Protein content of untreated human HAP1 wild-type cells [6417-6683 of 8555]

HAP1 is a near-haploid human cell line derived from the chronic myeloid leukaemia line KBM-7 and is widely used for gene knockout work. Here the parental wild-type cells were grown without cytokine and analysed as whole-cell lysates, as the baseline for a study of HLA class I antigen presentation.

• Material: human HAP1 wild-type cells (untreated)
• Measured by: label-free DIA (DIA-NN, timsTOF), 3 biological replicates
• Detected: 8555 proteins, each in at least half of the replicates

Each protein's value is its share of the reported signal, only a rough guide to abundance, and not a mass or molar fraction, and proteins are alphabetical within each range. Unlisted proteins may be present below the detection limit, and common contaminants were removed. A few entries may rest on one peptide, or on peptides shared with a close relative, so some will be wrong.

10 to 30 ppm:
• Acyl-CoA-binding domain-containing protein 7 (ACBD7) [Q8N6N7]
• Lysophosphatidic acid phosphatase type 6 (ACP6) [Q9NPH0]
• Adhesion G protein-coupled receptor L1 (ADGRL1) [O94910]
• Aldo-keto reductase family 1 member C1 (AKR1C1) [Q04828]
• Nucleic acid dioxygenase ALKBH1 (ALKBH1) [Q13686]
• Homeobox protein aristaless-like 4 (ALX4) [Q9H161]
• AMMECR1-like protein (AMMECR1L) [Q6DCA0]
• Protein angel homolog 2 (ANGEL2) [Q5VTE6]
• Ankyrin-2 (ANK2) [Q01484]
• Anoctamin-10 (ANO10) [Q9NW15]
• Apolipoprotein E (APOE) [P02649]
• Androgen receptor (AR) [P10275]
• Arginase-1 (ARG1) [P05089]
• Rho GTPase-activating protein 11A (ARHGAP11A) [Q6P4F7]
• Rho GTPase-activating protein 32 (ARHGAP32) [A7KAX9]
• Rho guanine nucleotide exchange factor 16 (ARHGEF16) [Q5VV41]
• ADP-ribosylation factor-like protein 4C (ARL4C) [P56559]
• ADP-ribosylation factor-like protein 6 (ARL6) [Q9H0F7]
• ADP-ribosylation factor-like protein 8A (ARL8A) [Q96BM9]
• Ankyrin repeat and SOCS box protein 1 (ASB1) [Q9Y576]
• Cyclic AMP-dependent transcription factor ATF-6 alpha (ATF6) [P18850]
• Cysteine protease ATG4C (ATG4C) [Q96DT6]
• Phospholipid-transporting ATPase IA (ATP8A1) [Q9Y2Q0]
• ATP synthase mitochondrial F1 complex assembly factor 2 (ATPAF2) [Q8N5M1]
• Ataxin-7-like protein 2 (ATXN7L2) [Q5T6C5]
• Beta-1,4 N-acetylgalactosaminyltransferase 1 (B4GALNT1) [Q00973]
• Beta-1,4-galactosyltransferase 2 (B4GALT2) [O60909]
• Beta-1,4-galactosyltransferase 5 (B4GALT5) [O43286]
• BBSome complex member BBS7 (BBS7) [Q8IWZ6]
• B-cell receptor-associated protein 29 (BCAP29) [Q9UHQ4]
• BCAS3 microtubule associated cell migration factor (BCAS3) [Q9H6U6]
• C1GALT1-specific chaperone 1 (C1GALT1C1) [Q96EU7]
• C2 calcium-dependent domain-containing protein 4C (C2CD4C) [Q8TF44]
• Carbonic anhydrase-related protein (CA8) [P35219]
• VWFA and cache domain-containing protein 1 (CACHD1) [Q5VU97]
• Voltage-dependent L-type calcium channel subunit beta-3 (CACNB3) [P54284]
• Calpain-5 (CAPN5) [O15484]
• Caspase recruitment domain-containing protein 19 (CARD19) [Q96LW7]
• Cyclin-Y (CCNY) [Q8ND76]
• Cyclin-dependent kinase 10 (CDK10) [Q15131]
• Cysteine-rich DPF motif domain-containing protein 1 (CDPF1) [Q6NVV7]
• Chromatin remodeling regulator CECR2 (CECR2) [Q9BXF3]
• Cadherin EGF LAG seven-pass G-type receptor 2 (CELSR2) [Q9HCU4]
• Histone H3-like centromeric protein A (CENPA) [P49450]
• Choline/ethanolamine kinase (CHKB) [Q9Y259]
• Calcium and integrin-binding protein 1 (CIB1) [Q99828]
• Claudin domain-containing protein 1 (CLDND1) [Q9NY35]
• Protein CLEC16A (CLEC16A) [Q2KHT3]
• Protein CLN8 (CLN8) [Q9UBY8]
• UMP-CMP kinase 2, mitochondrial (CMPK2) [Q5EBM0]
• CNK3/IPCEF1 fusion protein (CNK3/IPCEF1) [G9CGD6]
• CCR4-NOT transcription complex subunit 6-like (CNOT6L) [Q96LI5]
• Ciliary neurotrophic factor receptor subunit alpha (CNTFR) [P26992]
• COMM domain-containing protein 2 (COMMD2) [Q86X83]
• Beta-catenin-interacting protein 1 (CTNNBIP1) [Q9NSA3]
• Cathepsin L2 (CTSV) [O60911]
• Neuferricin (CYB5D2) [Q8WUJ1]
• Cytochrome P450 20A1 (CYP20A1) [Q6UW02]
• Dachshund homolog 2 (DACH2) [Q96NX9]
• DALR anticodon-binding domain-containing protein 3 (DALRD3) [Q5D0E6]
• DDB1- and CUL4-associated factor 12 (DCAF12) [Q5T6F0]
• Deformed epidermal autoregulatory factor 1 homolog (DEAF1) [O75398]
• DENN domain-containing protein 11 (DENND11) [A4D1U4]
• DENN domain-containing protein 4B (DENND4B) [O75064]
• Divergent protein kinase domain 1B (DIPK1B) [Q5VUD6]
• DIS3-like exonuclease 1 (DIS3L) [Q8TF46]
• Distal membrane-arm assembly complex protein 1 (DMAC1) [Q96GE9]
• Protein kintoun (DNAAF2) [Q9NVR5]
• DnaJ homolog subfamily B member 14 (DNAJB14) [Q8TBM8]
• Inactive dipeptidyl peptidase 10 (DPP10) [Q8N608]
• Probable C-mannosyltransferase DPY19L4 (DPY19L4) [Q7Z388]
• Cytoplasmic dynein 2 light intermediate chain 1 (DYNC2LI1) [Q8TCX1]
• Transcription factor E2F4 (E2F4) [Q16254]
• Protein EFR3 homolog B (EFR3B) [Q9Y2G0]
• Eukaryotic translation initiation factor 2-alpha kinase 3 (EIF2AK3) [Q9NZJ5]
• Zinc phosphodiesterase ELAC protein 1 (ELAC1) [Q9H777]
• Bis(5'-adenosyl)-triphosphatase ENPP4 (ENPP4) [Q9Y6X5]
• Ephrin type-B receptor 3 (EPHB3) [P54753]
• DNA excision repair protein ERCC-1 (ERCC1) [P07992]
• Steroid hormone receptor ERR1 (ESRRA) [P11474]
• Protein FAM234B (FAM234B) [A2RU67]
• Fanconi anemia group B protein (FANCB) [Q8NB91]
• F-box/LRR-repeat protein 4 (FBXL4) [Q9UKA2]
• Glutamate carboxypeptidase 2 (FOLH1) [Q04609]
• Flap endonuclease GEN homolog 1 (GEN1) [Q17RS7]
• ADP-ribosylation factor-binding protein GGA3 (GGA3) [Q9NZ52]
• G-protein coupled receptor family C group 5 member C (GPRC5C) [Q9NQ84]
• G protein-regulated inducer of neurite outgrowth 1 (GPRIN1) [Q7Z2K8]
• G-protein-signaling modulator 1 (GPSM1) [Q86YR5]
• G protein-coupled receptor kinase 3 (GRK3) [P35626]
• Metabotropic glutamate receptor 1 (GRM1) [Q13255]
• GTP-binding protein 2 (GTPBP2) [Q9BX10]
• DNA helicase B (HELB) [Q8NG08]
• Heat shock factor-binding protein 1 (HSBP1) [O75506]
• HSPB1-associated protein 1 (HSPBAP1) [Q96EW2]
• Gamma-interferon-inducible protein 16 (IFI16) [Q16666]
• Intraflagellar transport protein 122 homolog (IFT122) [Q9HBG6]
• Intraflagellar transport protein 88 homolog (IFT88) [Q13099]
• Insulin-like growth factor 1 receptor (IGF1R) [P08069]
• Interleukin-17 receptor A (IL17RA) [Q96F46]
• Inositol polyphosphate-5-phosphatase A (INPP5A) [Q14642]
• Integrator complex subunit 15 (INTS15) [Q96N11]
• Protein jagged-2 (JAG2) [Q9Y219]
• 2-oxoglutarate and iron-dependent oxygenase JMJD4 (JMJD4) [Q9H9V9]
• Transcription factor JunD (JUND) [P17535]
• Kelch repeat and BTB domain-containing protein 4 (KBTBD4) [Q9NVX7]
• BTB/POZ domain-containing protein KCTD1 (KCTD1) [Q719H9]
• Bifunctional peptidase and arginyl-hydroxylase JMJD5 (KDM8) [Q8N371]
• Kin of IRRE-like protein 1 (KIRREL1) [Q96J84]
• Kelch-like protein 25 (KLHL25) [Q9H0H3]
• Kelch-like protein 26 (KLHL26) [Q53HC5]
• Histone-lysine N-methyltransferase 2C (KMT2C) [Q8NEZ4]
• Ligand-dependent corepressor (LCOR) [Q96JN0]
• LETM1 domain-containing protein 1 (LETMD1) [Q6P1Q0]
• DNA ligase 4 (LIG4) [P49917]
• LIM domain-containing protein 2 (LIMD2) [Q9BT23]
• Volume-regulated anion channel subunit LRRC8E (LRRC8E) [Q6NSJ5]
• Leucine-zipper-like transcriptional regulator 1 (LZTR1) [Q8N653]
• Mannosyl-oligosaccharide 1,2-alpha-mannosidase IB (MAN1A2) [O60476]
• Microtubule-associated serine/threonine-protein kinase 4 (MAST4) [O15021]
• Metallo-beta-lactamase domain-containing protein 1 (MBLAC1) [A4D2B0]
• Myocyte-specific enhancer factor 2D (MEF2D) [Q14814]
• Methionine aminopeptidase 1D, mitochondrial (METAP1D) [Q6UB28]
• 12S rRNA N(4)-cytidine methyltransferase METTL15 (METTL15) [A6NJ78]
• Major facilitator superfamily domain-containing protein 3 (MFSD3) [Q96ES6]
• Alpha-1,3-mannosyl-glycoprotein 2-beta-N-acetylglucosaminyltransferase (MGAT1) [P26572]
• Protein AF-10 (MLLT10) [P55197]
• Molybdenum cofactor biosynthesis protein 1 (MOCS1) [Q9NZB8]
• rRNA methyltransferase 2, mitochondrial (MRM2) [Q9UI43]
• Small ribosomal subunit protein bS18m (MRPS18C) [Q9Y3D5]
• NADH-ubiquinone oxidoreductase chain 4 (MT-ND4) [P03905]
• Multivesicular body subunit 12B (MVB12B) [Q9H7P6]
• NEDD4-binding protein 2-like 2 (N4BP2L2) [Q92802]
• Arylamine N-acetyltransferase 1 (NAT1) [P18440]
• Natural cytotoxicity triggering receptor 3 ligand 1 (NCR3LG1) [Q68D85]
• NADH dehydrogenase [ubiquinone] 1 alpha subcomplex assembly factor 8 (NDUFAF8) [A1L188]
• NADH dehydrogenase [ubiquinone] flavoprotein 3, mitochondrial (NDUFV3) [P56181]
• Uncharacterized protein NKAPD1 (NKAPD1) [Q6ZUT1]
• NF-kappa-B inhibitor-interacting Ras-like protein 1 (NKIRAS1) [Q9NYS0]
• BOS complex subunit NOMO2 (NOMO2) [Q5JPE7]
• Neurogenic locus notch homolog protein 3 (NOTCH3) [Q9UM47]
• Nephrocystin-3 (NPHP3) [Q7Z494]
• Nuclear receptor subfamily 2 group C member 1 (NR2C1) [P13056]
• Diphosphoinositol polyphosphate phosphohydrolase 3-alpha (NUDT10) [Q8NFP7]
• Uridine diphosphate glucose pyrophosphatase NUDT22 (NUDT22) [Q9BRQ3]
• Diphosphoinositol polyphosphate phosphohydrolase 2 (NUDT4) [Q9NZJ9]
• Origin recognition complex subunit 1 (ORC1) [Q13415]
• OTU domain-containing protein 7B (OTUD7B) [Q6GQQ9]
• ATPase PAAT (PAAT) [Q9H8K7]
• Polyadenylate-binding protein 4-like (PABPC4L) [P0CB38]
• Partitioning defective 6 homolog gamma (PARD6G) [Q9BYG4]
• Protein mono-ADP-ribosyltransferase PARP10 (PARP10) [Q53GL7]
• CDP-diacylglycerol--glycerol-3-phosphate 3-phosphatidyltransferase, mitochondrial (PGS1) [Q32NB8]
• PHD finger protein 12 (PHF12) [Q96QT6]
• PHD finger protein 20 (PHF20) [Q9BVI0]
• Pleckstrin homology-like domain family B member 1 (PHLDB1) [Q86UU1]
• Pituitary homeobox 1 (PITX1) [P78337]
• Plexin-A3 (PLXNA3) [P51805]
• Patatin-like phospholipase domain-containing protein 2 (PNPLA2) [Q96AD5]
• GDP-fucose protein O-fucosyltransferase 2 (POFUT2) [Q9Y2G5]
• POU domain, class 3, transcription factor 2 (POU3F2) [P20265]
• Protein phosphatase 1L (PPM1L) [Q5SGD2]
• Serine/threonine-protein phosphatase 2A 56 kDa regulatory subunit beta isoform (PPP2R5B) [Q15173]
• PR domain zinc finger protein 15 (PRDM15) [P57071]
• PR domain zinc finger protein 2 (PRDM2) [Q13029]
• Major prion protein (PRNP) [P04156]
• tRNA pseudouridine synthase-like 1 (PUSL1) [Q8N0Z8]
• PWWP domain-containing DNA repair factor 3A (PWWP3A) [Q2TAK8]
• Ras-related protein Rab-4B (RAB4B) [P61018]
• Cell cycle checkpoint protein RAD17 (RAD17) [O75943]
• Ras-associating and dilute domain-containing protein (RADIL) [Q96JH8]
• Rap1 GTPase-activating protein 2 (RAP1GAP2) [Q684P5]
• Ras-related protein Rap-2a (RAP2A) [P10114]
• Ras-related protein Rap-2c (RAP2C) [Q9Y3L5]
• Ras association domain-containing protein 7 (RASSF7) [Q02833]
• Ribonucleoprotein PTB-binding 2 (RAVER2) [Q9HCJ3]
• RNA-binding protein 41 (RBM41) [Q96IZ5]
• RNA-binding protein 4B (RBM4B) [Q9BQ04]
• REST corepressor 2 (RCOR2) [Q8IZ40]
• Refilin-A (RFLNA) [Q6ZTI6]
• RAB6A-GEF complex partner protein 2 (RGP1) [Q92546]
• Guanine nucleotide exchange factor subunit RIC1 (RIC1) [Q4ADV7]
• Ribonuclease P protein subunit p40 (RPP40) [O75818]
• Ribosomal protein S6 kinase alpha-5 (RPS6KA5) [O75582]
• Ras-related protein R-Ras (RRAS) [P10301]
• RING finger and SPRY domain-containing protein 1 (RSPRY1) [Q96DX4]
• Rotatin (RTTN) [Q86VV8]
• S100P-binding protein (S100PBP) [Q96BU1]
• Sal-like protein 1 (SALL1) [Q9NSC2]
• SANT and BTB domain regulator of class switch recombination (SANBR) [Q6NSI8]
• Spindle assembly abnormal protein 6 homolog (SASS6) [Q6UVJ0]
• Sodium channel modifier 1 (SCNM1) [Q9BWG6]
• Syndecan-2 (SDC2) [P34741]
• Succinate dehydrogenase assembly factor 2, mitochondrial (SDHAF2) [Q9NX18]
• Protein transport protein Sec61 subunit alpha isoform 2 (SEC61A2) [Q9H9S3]
• Serine/threonine-protein kinase SIK3 (SIK3) [Q9Y2K2]
• Tyrosine-protein phosphatase non-receptor type substrate 1 (SIRPA) [P78324]
• Homeobox protein SIX3 (SIX3) [O95343]
• Sodium/bile acid cotransporter 4 (SLC10A4) [Q96EP9]
• Sialin (SLC17A5) [Q9NRA2]
• Mitochondrial adenyl nucleotide antiporter SLC25A25 (SLC25A25) [Q6KCM7]
• Adenosine 3'-phospho 5'-phosphosulfate transporter 2 (SLC35B3) [Q9H1N7]
• Large neutral amino acids transporter small subunit 3 (SLC43A1) [O75387]
• Structural maintenance of chromosomes protein 1B (SMC1B) [Q8NDV3]
• N-lysine methyltransferase SMYD2 (SMYD2) [Q9NRG4]
• snRNA-activating protein complex subunit 3 (SNAPC3) [Q92966]
• Beta-1-syntrophin (SNTB1) [Q13884]
• Sorting nexin-11 (SNX11) [Q9Y5W9]
• Sorting nexin-14 (SNX14) [Q9Y5W7]
• Transcription factor Sp2 (SP2) [Q02086]
• Mitochondrial inner membrane m-AAA protease component paraplegin (SPG7) [Q9UQ90]
• Serine/arginine-rich splicing factor 8 (SRSF8) [Q9BRL6]
• Suppressor of tumorigenicity 7 protein (ST7) [Q9NRC1]
• Serine/threonine-protein kinase 25 (STK25) [O00506]
• STE20-related kinase adapter protein alpha (STRADA) [Q7RTN6]
• Transcription factor SPT20 homolog (SUPT20H) [Q8NEM7]
• Synaptotagmin-like protein 4 (SYTL4) [Q96C24]
• Transcriptional adapter 1 (TADA1) [Q96BN2]
• Transcriptional adapter 2-beta (TADA2B) [Q86TJ2]
• TBC1 domain family member 22B (TBC1D22B) [Q9NU19]
• T-complex protein 11-like protein 1 (TCP11L1) [Q9NUJ3]
• Trans-Golgi network integral membrane protein 2 (TGOLN2) [O43493]
• Thy-1 membrane glycoprotein (THY1) [P04216]
• Treslin (TICRR) [Q7Z2Z1]
• TLC domain-containing protein 4 (TLCD4) [Q96MV1]
• Serine/threonine-protein kinase tousled-like 1 (TLK1) [Q9UKI8]
• Transmembrane and coiled-coil domain protein 3 (TMCC3) [Q9ULS5]
• Transmembrane protein 135 (TMEM135) [Q86UB9]
• Transmembrane protein 14C (TMEM14C) [Q9P0S9]
• Tropomodulin-2 (TMOD2) [Q9NZR1]
• Tumor necrosis factor alpha-induced protein 2 (TNFAIP2) [Q03169]
• Tumor necrosis factor receptor superfamily member 10A (TNFRSF10A) [O00220]
• TRAF2 and NCK-interacting protein kinase (TNIK) [Q9UKE5]
• Poly [ADP-ribose] polymerase tankyrase-1 (TNKS) [O95271]
• Torsin-3A (TOR3A) [Q9H497]
• Thymocyte selection-associated high mobility group box protein TOX (TOX) [O94900]
• Tubulin polyglutamylase complex subunit 1 (TPGS1) [Q6ZTW0]
• TRAF3-interacting protein 1 (TRAF3IP1) [Q8TDR0]
• tRNA methyltransferase 10 homolog A (TRMT10A) [Q8TBZ6]
• tRNA (uracil-5-)-methyltransferase homolog B (TRMT2B) [Q96GJ1]
• Transient receptor potential cation channel subfamily M member 4 (TRPM4) [Q8TD43]
• TSC22 domain family protein 4 (TSC22D4) [Q9Y3Q8]
• Tetratricopeptide repeat protein 13 (TTC13) [Q8NBP0]
• Tubulin epsilon chain (TUBE1) [Q9UJT0]
• Gamma-tubulin complex component 6 (TUBGCP6) [Q96RT7]
• Thioredoxin domain-containing protein 16 (TXNDC16) [Q9P2K2]
• NEDD8-conjugating enzyme UBE2F (UBE2F) [Q969M7]
• Ubiquitin-conjugating enzyme E2 J2 (UBE2J2) [Q8N2K1]
• Ubiquitin domain-containing protein 2 (UBTD2) [Q8WUN7]
• Protein unc-93 homolog B1 (UNC93B1) [Q9H1C4]
• Vacuolar protein sorting-associated protein 37B (VPS37B) [Q9H9H4]
• Vacuolar protein sorting-associated protein 37C (VPS37C) [A5D8V6]
• Actin-binding protein WASF3 (WASF3) [Q9UPY6]
• WD repeat-containing protein 35 (WDR35) [Q9P2L0]
• WD repeat-containing protein 53 (WDR53) [Q7Z5U6]
• WD repeat-containing protein 89 (WDR89) [Q96FK6]
• WD repeat, SAM and U-box domain-containing protein 1 (WDSUB1) [Q8N9V3]
• Serine/threonine-protein kinase WNK3 (WNK3) [Q9BYP7]
• WW domain-containing transcription regulator protein 1 (WWTR1) [Q9GZV5]
• Protein yippee-like 5 (YPEL5) [P62699]
• Zinc finger and BTB domain-containing protein 40 (ZBTB40) [Q9NUA8]
• AN1-type zinc finger protein 3 (ZFAND3) [Q9H8U3]
• Zinc finger protein with KRAB and SCAN domains 1 (ZKSCAN1) [P17029]
• Zinc finger MYND domain-containing protein 11 (ZMYND11) [Q15326]
• Zinc finger protein 711 (ZNF711) [Q9Y462]
• Zinc finger protein 777 (ZNF777) [Q9ULD5]
• ZZ-type zinc finger-containing protein 3 (ZZZ3) [Q8IYH5]